## Taf15 – TATA-box binding protein associated factor 15, Rattus norvegicus

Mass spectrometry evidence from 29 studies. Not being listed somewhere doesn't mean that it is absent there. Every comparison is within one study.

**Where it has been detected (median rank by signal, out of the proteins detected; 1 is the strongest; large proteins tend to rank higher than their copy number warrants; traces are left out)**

- INS-1E cells; rank 540 of 10000 (1 study)
- oligodendrocyte precursor cells; rank 430 of 3400 (1 study)
- visual cortex; rank 460 of 1900 (1 study)
- cortical neurons; rank 720 of 4700 (1 study)
- liver microtissues; rank 390 of 880 (1 study)
- R28 cells; rank 920 of 4200 (1 study)
- INS-1 cells; rank 1200 of 5000 (1 study)
- bone marrow mesenchymal stromal cells; rank 1500 of 7300 (1 study)
- cardiomyocytes; rank 1500 of 4000 (1 study)
- neurointermediate lobe of pituitary; rank 2400 of 7000 (1 study)
- submandibular gland; rank 1900 of 4700 (1 study)
- NR8383 cells; rank 2200 of 6000 (1 study)
- ovary; rank 1600 of 2400 (1 study)
- spinal cord; rank 2900 of 7100 (1 study)
- RCS cells; rank 2000 of 3400 (1 study)
- liver; rank 2300 of 3700 (5 studies, 690 to 4600)
- hippocampus; rank 2900 of 5600 (3 studies, 810 to 2900)
- brain; rank 3500 of 6100 (2 studies, 2400 to 4700)
- frontal cortex; rank 3900 of 6700 (1 study)
- glomerulus; rank 4100 of 6200 (1 study)

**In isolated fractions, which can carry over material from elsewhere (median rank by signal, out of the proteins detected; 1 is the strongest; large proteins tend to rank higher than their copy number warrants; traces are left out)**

- INS-1E cells, nucleus; rank 140 of 9300 (1 study)
- INS-1E cells, membranes; rank 330 of 9300 (1 study)
- liver, microsomes; rank 1200 of 5400 (1 study)
- INS-1E cells, cytoplasm; rank 1700 of 6800 (1 study)

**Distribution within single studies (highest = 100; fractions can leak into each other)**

- fractions of INS-1E cells: nucleus 100, membranes 26, whole 14, cytoplasm 4

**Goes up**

- 3 days of differentiation vs undifferentiated myoblasts [membrane-enriched fraction of rat L6 myoblast cell line differentiated into myotubes]: 1.7x (n=3)
- 7-day myotubes vs undifferentiated myoblasts [membrane-enriched fraction of rat L6 myoblast cell line differentiated into myotubes]: 1.6x (n=3)

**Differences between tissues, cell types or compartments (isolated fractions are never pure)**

- cytoplasm vs total lysate [Rattus norvegicus INS-1E cells]: 4.6x lower (n=3)
- nucleus vs total lysate [Rattus norvegicus INS-1E cells]: 6.6x higher (n=3)